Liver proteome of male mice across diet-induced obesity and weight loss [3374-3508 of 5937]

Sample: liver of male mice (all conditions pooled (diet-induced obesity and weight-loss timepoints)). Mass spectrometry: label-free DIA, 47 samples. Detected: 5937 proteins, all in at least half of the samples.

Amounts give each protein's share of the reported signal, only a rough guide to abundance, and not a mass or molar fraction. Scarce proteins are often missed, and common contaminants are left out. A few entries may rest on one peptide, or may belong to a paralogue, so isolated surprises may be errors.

Sf3b5: 15 ppm; Trpc4ap: 15 ppm, seen in 46 of 47; Ppp1r12a: 15 ppm; Zfr: 15 ppm; C9: 15 ppm; Slc17a4: 15 ppm, seen in 44 of 47; Eny2: 15 ppm; Ccdc93: 15 ppm; Macroh2a2: 15 ppm; mt-Nd3: 15 ppm; Smap: 15 ppm; Dnajc7: 15 ppm; Lrrc57: 15 ppm; Scfd2: 15 ppm; Polr2h: 15 ppm; Agt: 15 ppm; Abcd1: 15 ppm; Ifi30: 15 ppm; Tmem86b: 15 ppm.
Ppp6r3: 15 ppm; Cwc15: 15 ppm; Ctdsp1: 15 ppm, seen in 46 of 47; Mrpl54: 15 ppm, seen in 46 of 47; Pid1: 15 ppm; Vps33a: 15 ppm; Tspan7: 15 ppm; Tbc1d8b: 15 ppm; Tax1bp3: 15 ppm; Smarce1: 15 ppm; Exoc2: 15 ppm; Hmox1: 15 ppm; Ciao2a: 15 ppm; Cideb: 15 ppm; Rock1: 15 ppm; Cpeb2: 15 ppm; Plod1: 15 ppm; Pigb: 15 ppm, seen in 46 of 47; Minar2: 15 ppm.
Amy1: 15 ppm; Hcls1: 15 ppm; Gnpat: 15 ppm; Cd81: 15 ppm; Fnta: 15 ppm; Retreg2: 15 ppm; Cox7b: 15 ppm, seen in 28 of 47; Rex1bd: 15 ppm; Pdcl: 15 ppm; Slc25a24: 15 ppm; Prpf38b: 15 ppm; Mcrip2: 15 ppm; Nckap1: 14 ppm; Tomm34: 14 ppm; Sfxn3: 14 ppm; Myo1f: 14 ppm; Atp2b1: 14 ppm; Snapin: 14 ppm; Serpina3n: 14 ppm.
Sqle: 14 ppm; Ilrun: 14 ppm; Hgsnat: 14 ppm; Rcn2: 14 ppm; Hectd1: 14 ppm; Mtmr10: 14 ppm; Cog5: 14 ppm; Mob2: 14 ppm; Elp2: 14 ppm; Trip4: 14 ppm; Sult1c2: 14 ppm; Abhd5: 14 ppm; Map2k6: 14 ppm; Cert1: 14 ppm; Sdf2: 14 ppm; Lcat: 14 ppm; Slc4a1: 14 ppm; Pnkp: 14 ppm; Dmac2l: 14 ppm.
Cyp1a1: 14 ppm; Arhgef7: 14 ppm; Grwd1: 14 ppm; Mfap4: 14 ppm; Ubtf: 14 ppm; Rab5if: 14 ppm; Smarca1: 14 ppm; Slc39a11: 14 ppm; Tstd3: 14 ppm; Brd7: 14 ppm; Mrps10: 14 ppm; Exosc9: 14 ppm; Pip4p2: 14 ppm; Mthfd1l: 14 ppm; Ehd2: 14 ppm; Pus7: 14 ppm, seen in 46 of 47; Thoc2: 14 ppm; Vnn1: 14 ppm; Aif1: 14 ppm.
Ivns1abp: 14 ppm; Chtop: 14 ppm; Rgma: 14 ppm; Degs1: 14 ppm; Nlrx1: 14 ppm; Ppp1cc: 14 ppm; Elac2: 14 ppm; Gfm2: 14 ppm; Gmpr: 14 ppm; Gapvd1: 14 ppm; Ciao2b: 14 ppm; Heatr3: 14 ppm; Slc30a7: 14 ppm; Cnot1: 14 ppm; Ccdc43: 14 ppm; Mrps31: 14 ppm; Tigar: 14 ppm; Rwdd1: 14 ppm; Hook3: 14 ppm.
Wdr77: 14 ppm; Ptprs: 14 ppm, seen in 45 of 47; Top2a: 14 ppm; D17h6s53e: 14 ppm; Tmlhe: 14 ppm; Polr2c: 14 ppm; Rab17: 14 ppm; Pld4: 14 ppm; Ptrhd1: 14 ppm, seen in 45 of 47; Lman2l: 14 ppm; Strn: 14 ppm; Igkv2-112: 14 ppm, seen in 37 of 47; Acmsd: 14 ppm; Ssu72: 14 ppm; Timm21: 14 ppm, seen in 46 of 47; Ppip5k2: 14 ppm; Hmgn2: 14 ppm; Tmx4: 14 ppm; Zw10: 14 ppm.
Cyb5r1: 14 ppm; Ctps2: 14 ppm.